== LOC_Os11g38260 (Harpin binding protein 1, putative, expressed) in Oryza sativa ==

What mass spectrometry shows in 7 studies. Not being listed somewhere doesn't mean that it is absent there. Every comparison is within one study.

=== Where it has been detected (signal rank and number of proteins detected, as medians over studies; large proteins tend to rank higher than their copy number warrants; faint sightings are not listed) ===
* leaf (Oryza sativa with Magnaporthe oryzae); rank 21 of 2300 (1 study)
* leaf; rank 190 of 1400 (5 studies, 53 to 350)
* leaf (Oryza sativa with Schizotetranychus oryzae); rank 290 of 510 (1 study)
* seedling; rank 1100 of 4200 (1 study)
* shoot (Oryza sativa with Rhizoctonia solani); rank 1300 of 4300 (1 study)
* shoot; rank 1300 of 4300 (1 study)

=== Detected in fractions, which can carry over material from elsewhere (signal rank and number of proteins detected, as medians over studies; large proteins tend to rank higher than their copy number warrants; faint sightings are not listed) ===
* shoot, extracellular vesicles (Oryza sativa with Rhizoctonia solani); rank 680 of 3300 (1 study)